# Trypanosoma cruzi TCDM_05507 (Uncharacterized protein)

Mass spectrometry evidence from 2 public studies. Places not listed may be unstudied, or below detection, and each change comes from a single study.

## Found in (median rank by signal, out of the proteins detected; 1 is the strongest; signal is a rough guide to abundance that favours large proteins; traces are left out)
• cultured cells (Trypanosoma cruzi with Rattus norvegicus) | rank 1600 of 3100 (1 study)
• cultured cells | rank 1800 of 3500 (2 studies, 1100 to 2600)

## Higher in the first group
• Trypanosoma cruzi Sylvio X10 metacyclic trypomastigotes purified from culture vs Trypanosoma cruzi Sylvio X10 epimastigotes from axenic culture | metacyclic trypomastigotes vs epimastigotes | 5.7x (n=4)
• Trypanosoma cruzi Sylvio X10 amastigotes purified from infected H9-C2 cardiomyocyte cultures vs Trypanosoma cruzi Sylvio X10 epimastigotes from axenic culture | amastigotes vs epimastigotes | 2.7x (n=4)
• Trypanosoma cruzi Sylvio X10 cell culture-derived trypomastigotes from infected H9-C2 cardiomyocyte cultures vs Trypanosoma cruzi Sylvio X10 epimastigotes from axenic culture | cell-derived trypomastigotes vs epimastigotes | 8.2x (n=4)